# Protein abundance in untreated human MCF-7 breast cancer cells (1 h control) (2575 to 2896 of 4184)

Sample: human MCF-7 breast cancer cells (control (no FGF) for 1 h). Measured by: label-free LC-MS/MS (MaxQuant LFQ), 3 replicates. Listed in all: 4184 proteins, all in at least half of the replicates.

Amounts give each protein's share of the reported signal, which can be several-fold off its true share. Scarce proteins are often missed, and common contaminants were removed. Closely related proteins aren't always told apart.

2575. NCAPG – Condensin complex subunit 3: 48 ppm
2576. IRF2BPL – Probable E3 ubiquitin-protein ligase IRF2BPL: 48 ppm
2577. IK – Protein Red: 48 ppm
2578. PTPN2 – Tyrosine-protein phosphatase non-receptor type 2: 48 ppm
2579. OGFR – Opioid growth factor receptor: 48 ppm
2580. EEFSEC – Selenocysteine-specific elongation factor: 48 ppm
2581. CASK – Peripheral plasma membrane protein CASK: 48 ppm
2582. LANCL1 – Glutathione S-transferase LANCL1: 48 ppm
2583. ZNF326 – DBIRD complex subunit ZNF326: 48 ppm
2584. FUNDC2 – FUN14 domain-containing protein 2: 48 ppm
2585. SRP19 – Signal recognition particle 19 kDa protein: 48 ppm
2586. DR1 – Protein Dr1: 48 ppm
2587. PPIG – Peptidyl-prolyl cis-trans isomerase G: 48 ppm
2588. SLC27A3 – Long-chain fatty acid transport protein 3: 48 ppm
2589. LCMT1 – Leucine carboxyl methyltransferase 1: 48 ppm
2590. HK2 – Hexokinase-2: 48 ppm
2591. BRD4 – Bromodomain-containing protein 4: 48 ppm
2592. ADNP – Activity-dependent neuroprotector homeobox protein: 48 ppm
2593. PPP2R5E – Serine/threonine-protein phosphatase 2A 56 kDa regulatory subunit epsilon isoform: 48 ppm
2594. SUPT6H – Transcription elongation factor SPT6: 48 ppm
2595. HDHD2 – Haloacid dehalogenase-like hydrolase domain-containing protein 2: 48 ppm
2596. RRP12 – RRP12-like protein: 48 ppm
2597. C11orf54 – Ester hydrolase C11orf54: 48 ppm
2598. PRRC2A – Protein PRRC2A: 48 ppm
2599. FLII – Protein flightless-1 homolog: 48 ppm
2600. SFXN4 – Sideroflexin-4: 48 ppm
2601. GPKOW – G-patch domain and KOW motifs-containing protein: 48 ppm
2602. SETD3 – Actin-histidine N-methyltransferase: 48 ppm
2603. BLM – RecQ-like DNA helicase BLM: 48 ppm
2604. DDB2 – DNA damage-binding protein 2: 48 ppm
2605. PCBD2 – Pterin-4-alpha-carbinolamine dehydratase 2: 48 ppm
2606. DDX27 – Probable ATP-dependent RNA helicase DDX27: 48 ppm
2607. GSN – Gelsolin: 48 ppm
2608. COG7 – Conserved oligomeric Golgi complex subunit 7: 48 ppm
2609. TCEAL3/TCEAL6/TCEAL5 – Transcription elongation factor A protein-like 3: 48 ppm
2610. MORC3 – MORC family CW-type zinc finger protein 3: 48 ppm
2611. ACSS3 – Acyl-CoA synthetase short-chain family member 3, mitochondrial: 48 ppm
2612. RSL24D1 – Probable ribosome biogenesis protein RLP24: 47 ppm
2613. UBE2R2 – Ubiquitin-conjugating enzyme E2 R2: 47 ppm
2614. NCAPD2 – Condensin complex subunit 1: 47 ppm
2615. PRPF38B – Pre-mRNA-splicing factor 38B: 47 ppm
2616. PITHD1 – PITH domain-containing protein 1: 47 ppm
2617. IMPA1 – Inositol monophosphatase 1: 47 ppm
2618. ZNF217 – Zinc finger protein 217: 47 ppm
2619. SEC62 – Translocation protein SEC62: 47 ppm
2620. CDK11B – Cyclin-dependent kinase 11B: 47 ppm
2621. VPS8 – Vacuolar protein sorting-associated protein 8 homolog: 47 ppm
2622. LYPD3 – Ly6/PLAUR domain-containing protein 3: 47 ppm
2623. COMMD8 – COMM domain-containing protein 8: 47 ppm
2624. FAM184B – Protein FAM184B: 47 ppm
2625. ARL2 – ADP-ribosylation factor-like protein 2: 47 ppm
2626. TSG101 – Tumor susceptibility gene 101 protein: 47 ppm
2627. GEMIN2 – Gem-associated protein 2: 47 ppm
2628. FAM83H – Protein FAM83H: 47 ppm
2629. PCID2 – PCI domain-containing protein 2: 47 ppm
2630. RALGAPB – Ral GTPase-activating protein subunit beta: 47 ppm
2631. COG4 – Conserved oligomeric Golgi complex subunit 4: 47 ppm
2632. ACBD3 – Golgi resident protein GCP60: 47 ppm
2633. CLIP1 – CAP-Gly domain-containing linker protein 1: 46 ppm
2634. ZC3H4 – Zinc finger CCCH domain-containing protein 4: 46 ppm
2635. GSK3A – Glycogen synthase kinase-3 alpha: 46 ppm
2636. ZFAND1 – AN1-type zinc finger protein 1: 46 ppm
2637. ATP6V1H – V-type proton ATPase subunit H: 46 ppm
2638. QTRT2 – Queuine tRNA-ribosyltransferase accessory subunit 2: 46 ppm
2639. UTP15 – U3 small nucleolar RNA-associated protein 15 homolog: 46 ppm
2640. EXOSC10 – Exosome complex component 10: 46 ppm
2641. GOLGA4 – Golgin subfamily A member 4: 46 ppm
2642. DDI2 – Protein DDI1 homolog 2: 46 ppm
2643. EML4 – Echinoderm microtubule-associated protein-like 4: 46 ppm
2644. DBR1 – Lariat debranching enzyme: 46 ppm
2645. TPP2 – Tripeptidyl-peptidase 2: 46 ppm
2646. PDE12 – 2',5'-phosphodiesterase 12: 46 ppm
2647. TAMM41 – Phosphatidate cytidylyltransferase, mitochondrial: 46 ppm
2648. MAK16 – Protein MAK16 homolog: 46 ppm
2649. RBM45 – RNA-binding protein 45: 46 ppm
2650. QNG1 – Queuosine 5'-phosphate N-glycosylase/hydrolase: 46 ppm
2651. CHGA – Chromogranin-A: 46 ppm
2652. CETN2 – Centrin-2: 46 ppm
2653. MAD1L1 – Mitotic spindle assembly checkpoint protein MAD1: 46 ppm
2654. MLKL – Mixed lineage kinase domain-like protein: 46 ppm
2655. TRAPPC2L – Trafficking protein particle complex subunit 2-like protein: 46 ppm
2656. DCK – Deoxycytidine kinase: 46 ppm
2657. SVIL – Supervillin: 46 ppm
2658. EXOC2 – Exocyst complex component 2: 46 ppm
2659. CLASP2 – CLIP-associating protein 2: 46 ppm
2660. SORT1 – Sortilin: 46 ppm
2661. TCEAL4 – Transcription elongation factor A protein-like 4: 46 ppm
2662. RNASET2 – Ribonuclease T2: 46 ppm
2663. STXBP2 – Syntaxin-binding protein 2: 46 ppm
2664. PRPSAP1 – Phosphoribosyl pyrophosphate synthase-associated protein 1: 46 ppm
2665. SCAF4 – SR-related and CTD-associated factor 4: 46 ppm
2666. GID8 – Glucose-induced degradation protein 8 homolog: 46 ppm
2667. PARN – Poly(A)-specific ribonuclease PARN: 46 ppm
2668. ROCK2 – Rho-associated protein kinase 2: 46 ppm
2669. MAPKAPK2 – MAP kinase-activated protein kinase 2: 46 ppm
2670. MSRA – Mitochondrial peptide methionine sulfoxide reductase: 46 ppm
2671. MLH1 – DNA mismatch repair protein Mlh1: 45 ppm
2672. PDLIM5 – PDZ and LIM domain protein 5: 45 ppm
2673. NCBP3 – Nuclear cap-binding protein subunit 3: 45 ppm
2674. STRN4 – Striatin-4: 45 ppm
2675. PRP4K – Serine/threonine-protein kinase PRP4 homolog: 45 ppm
2676. PELO – Protein pelota homolog: 45 ppm
2677. FAM98A – Protein FAM98A: 45 ppm
2678. PCYT2 – Ethanolamine-phosphate cytidylyltransferase: 45 ppm
2679. UBE2S – Ubiquitin-conjugating enzyme E2 S: 45 ppm
2680. IFT27 – Intraflagellar transport protein 27 homolog: 45 ppm
2681. MOB4 – MOB-like protein phocein: 45 ppm
2682. TOMM34 – Mitochondrial import receptor subunit TOM34: 45 ppm
2683. PKP4 – Plakophilin-4: 45 ppm
2684. ABRAXAS2 – BRISC complex subunit Abraxas 2: 45 ppm
2685. HNRNPLL – Heterogeneous nuclear ribonucleoprotein L-like: 45 ppm
2686. NUCB2 – Nucleobindin-2: 45 ppm
2687. NCDN – Neurochondrin: 45 ppm
2688. PCLAF – PCNA-associated factor: 45 ppm
2689. CGGBP1 – CGG triplet repeat-binding protein 1: 45 ppm
2690. CPSF3 – Cleavage and polyadenylation specificity factor subunit 3: 45 ppm
2691. TMEM126A – Transmembrane protein 126A: 45 ppm
2692. HGH1 – Protein HGH1 homolog: 45 ppm
2693. WDR43 – WD repeat-containing protein 43: 45 ppm
2694. YBX2 – Y-box-binding protein 2: 44 ppm
2695. POP1 – Ribonucleases P/MRP protein subunit POP1: 44 ppm
2696. LPCAT1 – Lysophosphatidylcholine acyltransferase 1: 44 ppm
2697. TMED5 – Transmembrane emp24 domain-containing protein 5: 44 ppm
2698. PDF – Peptide deformylase, mitochondrial: 44 ppm
2699. PHF2 – Lysine-specific demethylase PHF2: 44 ppm
2700. RAB27B – Ras-related protein Rab-27B: 44 ppm
2701. ATP2A3 – Sarcoplasmic/endoplasmic reticulum calcium ATPase 3: 44 ppm
2702. SUPT4H1 – Transcription elongation factor SPT4: 44 ppm
2703. MTMR1 – Phosphatidylinositol-3-phosphate phosphatase MTMR1: 44 ppm
2704. STX18 – Syntaxin-18: 44 ppm
2705. DDRGK1 – DDRGK domain-containing protein 1: 44 ppm
2706. SMN1 – Survival motor neuron protein: 44 ppm
2707. PRKRIP1 – PRKR-interacting protein 1: 44 ppm
2708. LIG3 – DNA ligase 3: 44 ppm
2709. ELF1 – ETS-related transcription factor Elf-1: 44 ppm
2710. EPM2AIP1 – EPM2A-interacting protein 1: 44 ppm
2711. NIFK – MKI67 FHA domain-interacting nucleolar phosphoprotein: 44 ppm
2712. MRPS12 – Small ribosomal subunit protein uS12m: 44 ppm
2713. MORC2 – ATPase MORC2: 44 ppm
2714. MOV10 – Helicase MOV-10: 44 ppm
2715. MBOAT7 – Membrane-bound acylglycerophosphatidylinositol O-acyltransferase MBOAT7: 44 ppm
2716. HAX1 – HCLS1-associated protein X-1: 44 ppm
2717. C8orf82 – UPF0598 protein C8orf82: 44 ppm
2718. IRF3 – Interferon regulatory factor 3: 44 ppm
2719. TRMT61A – tRNA (adenine(58)-N(1))-methyltransferase catalytic subunit TRMT61A: 44 ppm
2720. HSDL1 – Inactive hydroxysteroid dehydrogenase-like protein 1: 44 ppm
2721. DHRS4/DHRS4L2 – Dehydrogenase/reductase SDR family member 4: 43 ppm
2722. FLOT1 – Flotillin-1: 43 ppm
2723. COA7 – Cytochrome c oxidase assembly factor 7: 43 ppm
2724. PPDPF – Pancreatic progenitor cell differentiation and proliferation factor: 43 ppm
2725. MED12 – Mediator of RNA polymerase II transcription subunit 12: 43 ppm
2726. PKIB – cAMP-dependent protein kinase inhibitor beta: 43 ppm
2727. NDUFAF3 – NADH dehydrogenase [ubiquinone] 1 alpha subcomplex assembly factor 3: 43 ppm
2728. HERC4 – Probable E3 ubiquitin-protein ligase HERC4: 43 ppm
2729. BAG5 – BAG family molecular chaperone regulator 5: 43 ppm
2730. TAF10 – Transcription initiation factor TFIID subunit 10: 43 ppm
2731. WASHC3 – WASH complex subunit 3: 43 ppm
2732. SEC23A – Protein transport protein Sec23A: 43 ppm
2733. ARHGAP5 – Rho GTPase-activating protein 5: 43 ppm
2734. PRUNE1 – Exopolyphosphatase PRUNE1: 43 ppm
2735. RBBP5 – Retinoblastoma-binding protein 5: 43 ppm
2736. FDFT1 – Squalene synthase: 43 ppm
2737. TES – Testin: 43 ppm
2738. EPN1 – Epsin-1: 43 ppm
2739. NR3C1 – Glucocorticoid receptor: 43 ppm
2740. CCDC90B – Coiled-coil domain-containing protein 90B, mitochondrial: 43 ppm
2741. THUMPD3 – tRNA (guanine(6)-N(2))-methyltransferase THUMP3: 43 ppm
2742. CNOT9 – CCR4-NOT transcription complex subunit 9: 43 ppm
2743. VKORC1L1 – Vitamin K epoxide reductase complex subunit 1-like protein 1: 43 ppm
2744. GCC2 – GRIP and coiled-coil domain-containing protein 2: 43 ppm
2745. RFC3 – Replication factor C subunit 3: 43 ppm
2746. CTSC – Dipeptidyl peptidase 1: 43 ppm
2747. LRWD1 – Leucine-rich repeat and WD repeat-containing protein 1: 43 ppm
2748. ARMC1 – Armadillo repeat-containing protein 1: 43 ppm
2749. EXOC1 – Exocyst complex component 1: 43 ppm
2750. ZFPL1 – Zinc finger protein-like 1: 43 ppm
2751. IRF2BP1 – Interferon regulatory factor 2-binding protein 1: 43 ppm
2752. CMTR1 – Cap-specific mRNA (nucleoside-2'-O-)-methyltransferase 1: 43 ppm
2753. AGL – Glycogen debranching enzyme: 43 ppm
2754. BYSL – Bystin: 43 ppm
2755. AGMAT – Guanidino acid hydrolase, mitochondrial: 43 ppm
2756. TP53BP1 – TP53-binding protein 1: 43 ppm
2757. EPS15 – Epidermal growth factor receptor substrate 15: 43 ppm
2758. EPHB4 – Ephrin type-B receptor 4: 43 ppm
2759. ASPSCR1 – Tether containing UBX domain for GLUT4: 43 ppm
2760. TMEM87A – Transmembrane protein 87A: 43 ppm
2761. NUDT12 – NAD-capped RNA hydrolase NUDT12: 43 ppm
2762. CYP51A1 – Lanosterol 14-alpha demethylase: 43 ppm
2763. POFUT1 – GDP-fucose protein O-fucosyltransferase 1: 42 ppm
2764. DYNC1LI2 – Cytoplasmic dynein 1 light intermediate chain 2: 42 ppm
2765. ZNG1B/ZNG1A/ZNG1E/… – Zinc-regulated GTPase metalloprotein activator 1B: 42 ppm
2766. ACSS1 – Acetyl-coenzyme A synthetase 2-like, mitochondrial: 42 ppm
2767. CWC27 – Spliceosome-associated protein CWC27 homolog: 42 ppm
2768. NUP35 – Nucleoporin NUP35: 42 ppm
2769. GALNT3 – Polypeptide N-acetylgalactosaminyltransferase 3: 42 ppm
2770. GHITM – Growth hormone-inducible transmembrane protein: 42 ppm
2771. TOMM5 – Mitochondrial import receptor subunit TOM5 homolog: 42 ppm
2772. NDUFA11 – NADH dehydrogenase [ubiquinone] 1 alpha subcomplex subunit 11: 42 ppm
2773. HEATR1 – HEAT repeat-containing protein 1: 42 ppm
2774. TJP2 – Tight junction protein 2: 42 ppm
2775. CNOT7 – CCR4-NOT transcription complex subunit 7: 42 ppm
2776. DCTN4 – Dynactin subunit 4: 42 ppm
2777. PIK3C2A – Phosphatidylinositol 4-phosphate 3-kinase C2 domain-containing subunit alpha: 42 ppm
2778. GOLGA5 – Golgin subfamily A member 5: 42 ppm
2779. VPS25 – Vacuolar protein-sorting-associated protein 25: 42 ppm
2780. ACSF2 – Medium-chain acyl-CoA ligase ACSF2, mitochondrial: 42 ppm
2781. CEBPZ – CCAAT/enhancer-binding protein zeta: 42 ppm
2782. NAA25 – N-alpha-acetyltransferase 25, NatB auxiliary subunit: 42 ppm
2783. MFSD10 – Major facilitator superfamily domain-containing protein 10: 42 ppm
2784. KPNA1 – Importin subunit alpha-5: 42 ppm
2785. ZCCHC8 – Zinc finger CCHC domain-containing protein 8: 42 ppm
2786. QTRT1 – Queuine tRNA-ribosyltransferase catalytic subunit 1: 42 ppm
2787. ZKSCAN1 – Zinc finger protein with KRAB and SCAN domains 1: 42 ppm
2788. HSF1 – Heat shock factor protein 1: 42 ppm
2789. SPINT1 – Kunitz-type protease inhibitor 1: 42 ppm
2790. DDR1 – Epithelial discoidin domain-containing receptor 1: 42 ppm
2791. DPF2 – Zinc finger protein ubi-d4: 42 ppm
2792. DIP2B – Disco-interacting protein 2 homolog B: 42 ppm
2793. SLC25A29 – Mitochondrial basic amino acids transporter: 42 ppm
2794. SLC25A22 – Mitochondrial glutamate carrier 1: 41 ppm
2795. DDX47 – Probable ATP-dependent RNA helicase DDX47: 41 ppm
2796. GALNT6 – Polypeptide N-acetylgalactosaminyltransferase 6: 41 ppm
2797. CENPB – Major centromere autoantigen B: 41 ppm
2798. WBP2 – WW domain-binding protein 2: 41 ppm
2799. PUM1 – Pumilio homolog 1: 41 ppm
2800. NSMCE2 – E3 SUMO-protein ligase NSE2: 41 ppm
2801. EHMT2 – Histone-lysine N-methyltransferase EHMT2: 41 ppm
2802. NAT1 – Arylamine N-acetyltransferase 1: 41 ppm
2803. RABL3 – Rab-like protein 3: 41 ppm
2804. RPL7L1 – Ribosomal protein uL30-like: 41 ppm
2805. RRM2B – Ribonucleoside-diphosphate reductase subunit M2 B: 41 ppm
2806. TSC22D4 – TSC22 domain family protein 4: 41 ppm
2807. POLD1 – DNA polymerase delta catalytic subunit: 41 ppm
2808. IFT25 – Intraflagellar transport protein 25 homolog: 41 ppm
2809. CBFB – Core-binding factor subunit beta: 41 ppm
2810. XPNPEP3 – Xaa-Pro aminopeptidase 3: 41 ppm
2811. DDA1 – DET1- and DDB1-associated protein 1: 41 ppm
2812. NFKB1 – Nuclear factor NF-kappa-B p105 subunit: 41 ppm
2813. MGME1 – Mitochondrial genome maintenance exonuclease 1: 41 ppm
2814. MRPS34 – Small ribosomal subunit protein mS34: 41 ppm
2815. ELP2 – Elongator complex protein 2: 41 ppm
2816. PSMG4 – Proteasome assembly chaperone 4: 41 ppm
2817. GTF2B – Transcription initiation factor IIB: 41 ppm
2818. TJP1 – Tight junction protein 1: 41 ppm
2819. POLR2G – DNA-directed RNA polymerase II subunit RPB7: 41 ppm
2820. MRPS11 – Small ribosomal subunit protein uS11m: 41 ppm
2821. EFL1 – Elongation factor-like GTPase 1: 41 ppm
2822. FKBP15 – FK506-binding protein 15: 41 ppm
2823. POLR1E – DNA-directed RNA polymerase I subunit RPA49: 41 ppm
2824. IVNS1ABP – Influenza virus NS1A-binding protein: 41 ppm
2825. LZIC – Protein LZIC: 41 ppm
2826. DERPC – Decreased expression in renal and prostate cancer protein: 41 ppm
2827. DNAJC5 – DnaJ homolog subfamily C member 5: 41 ppm
2828. OS9 – Protein OS-9: 41 ppm
2829. TFAP2C – Transcription factor AP-2 gamma: 41 ppm
2830. MRM3 – rRNA methyltransferase 3, mitochondrial: 41 ppm
2831. TEX264 – Testis-expressed protein 264: 41 ppm
2832. WDR4 – tRNA (guanine-N(7)-)-methyltransferase non-catalytic subunit WDR4: 41 ppm
2833. GBE1 – 1,4-alpha-glucan-branching enzyme: 41 ppm
2834. AP3S1 – AP-3 complex subunit sigma-1: 40 ppm
2835. NT5C – 5'(3')-deoxyribonucleotidase, cytosolic type: 40 ppm
2836. ETFDH – Electron transfer flavoprotein-ubiquinone oxidoreductase, mitochondrial: 40 ppm
2837. RRS1 – Ribosome biogenesis regulatory protein homolog: 40 ppm
2838. NELFCD – Negative elongation factor C/D: 40 ppm
2839. INF2 – Inverted formin-2: 40 ppm
2840. MRPL55 – Large ribosomal subunit protein mL55: 40 ppm
2841. NUP85 – Nuclear pore complex protein Nup85: 40 ppm
2842. SLC25A15 – Mitochondrial ornithine transporter 1: 40 ppm
2843. TBC1D1 – TBC1 domain family member 1: 40 ppm
2844. WDR75 – WD repeat-containing protein 75: 40 ppm
2845. MRPL37 – Large ribosomal subunit protein mL37: 40 ppm
2846. SRPRA – Signal recognition particle receptor subunit alpha: 40 ppm
2847. CDC26 – Anaphase-promoting complex subunit CDC26: 40 ppm
2848. TP53I3 – Quinone oxidoreductase PIG3: 40 ppm
2849. BLOC1S2 – Biogenesis of lysosome-related organelles complex 1 subunit 2: 40 ppm
2850. PDE4DIP – Myomegalin: 40 ppm
2851. UBLCP1 – Ubiquitin-like domain-containing CTD phosphatase 1: 40 ppm
2852. TMEM65 – Transmembrane protein 65: 40 ppm
2853. SPG21 – Maspardin: 40 ppm
2854. BLMH – Bleomycin hydrolase: 40 ppm
2855. SSU72 – RNA polymerase II subunit A C-terminal domain phosphatase SSU72: 40 ppm
2856. TRPS1 – Zinc finger transcription factor Trps1: 40 ppm
2857. BAG1 – BAG family molecular chaperone regulator 1: 40 ppm
2858. CDKN2AIPNL – CDKN2AIP N-terminal-like protein: 40 ppm
2859. RABEP2 – Rab GTPase-binding effector protein 2: 40 ppm
2860. CCZ1/CCZ1B – Vacuolar fusion protein CCZ1 homolog: 40 ppm
2861. GTF3C4 – General transcription factor 3C polypeptide 4: 40 ppm
2862. GLYR1 – Cytokine-like nuclear factor N-PAC: 40 ppm
2863. WDR55 – WD repeat-containing protein 55: 40 ppm
2864. MCU – Calcium uniporter protein, mitochondrial: 40 ppm
2865. DAP – Death-associated protein 1: 40 ppm
2866. EXOSC1 – Exosome complex component CSL4: 40 ppm
2867. EIF4A2 – Eukaryotic initiation factor 4A-II: 40 ppm
2868. COG1 – Conserved oligomeric Golgi complex subunit 1: 40 ppm
2869. PDPR – Pyruvate dehydrogenase phosphatase regulatory subunit, mitochondrial: 40 ppm
2870. OSBPL9 – Oxysterol-binding protein-related protein 9: 40 ppm
2871. PSME3IP1 – PSME3-interacting protein: 40 ppm
2872. CNOT2 – CCR4-NOT transcription complex subunit 2: 40 ppm
2873. BABAM2 – BRISC and BRCA1-A complex member 2: 40 ppm
2874. UBAP2 – Ubiquitin-associated protein 2: 40 ppm
2875. GTPBP10 – GTP-binding protein 10: 40 ppm
2876. BRAT1 – Integrator complex assembly factor BRAT1: 40 ppm
2877. CSTF3 – Cleavage stimulation factor subunit 3: 39 ppm
2878. XPNPEP1 – Xaa-Pro aminopeptidase 1: 39 ppm
2879. NCK1 – SH2/SH3 adapter protein NCK1: 39 ppm
2880. INTS3 – Integrator complex subunit 3: 39 ppm
2881. COMMD9 – COMM domain-containing protein 9: 39 ppm
2882. VPS45 – Vacuolar protein sorting-associated protein 45: 39 ppm
2883. RGS10 – Regulator of G-protein signaling 10: 39 ppm
2884. SACM1L – Phosphatidylinositol-3-phosphatase SAC1: 39 ppm
2885. COG2 – Conserved oligomeric Golgi complex subunit 2: 39 ppm
2886. ARFGAP1 – ADP-ribosylation factor GTPase-activating protein 1: 39 ppm
2887. CNPY4 – Protein canopy homolog 4: 39 ppm
2888. TMEM87B – Transmembrane protein 87B: 39 ppm
2889. MTIF2 – Translation initiation factor IF-2, mitochondrial: 39 ppm
2890. ZFR – Zinc finger RNA-binding protein: 39 ppm
2891. SCPEP1 – Retinoid-inducible serine carboxypeptidase: 39 ppm
2892. USP32 – Ubiquitin carboxyl-terminal hydrolase 32: 39 ppm
2893. DIMT1 – Dimethyladenosine transferase: 39 ppm
2894. COG8 – Conserved oligomeric Golgi complex subunit 8: 39 ppm
2895. RNASEH2B – Ribonuclease H2 subunit B: 39 ppm
2896. NOC2L – Nucleolar complex protein 2 homolog: 39 ppm